Staphylococcus aureus tarK (Teichoic acid ribitol-phosphate polymerase TarK) [Q2G1C2]

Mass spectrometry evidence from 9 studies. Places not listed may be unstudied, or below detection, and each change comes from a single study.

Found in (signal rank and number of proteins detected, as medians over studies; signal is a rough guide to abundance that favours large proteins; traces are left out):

• cultured cells [rank 440 of 1500 (8 studies, middle half 420 to 600)]

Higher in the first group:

• ciprofloxacin-resistant Staphylococcus aureus (strain NCTC 8325 background); A549 cell infection environment vs TSB medium: 3-fold (n=3)
• ciprofloxacin-sensitive Staphylococcus aureus (strain NCTC 8325 background); A549 cell infection environment vs TSB medium: 2.4-fold (n=3)
• Staphylococcus aureus USA300 JE2 strains grown in Mueller-Hinton broth; monensin-resistant mutant 2 vs susceptible parent strain: 2.2-fold (n=2)
• Staphylococcus aureus USA300 JE2 strains grown in Mueller-Hinton broth; monensin-resistant mutant 3 vs susceptible parent strain: 1.5-fold (n=2)
• Staphylococcus aureus USA300 JE2 strains grown in Mueller-Hinton broth; monensin-resistant mutant 4 vs susceptible parent strain: 2-fold (n=2)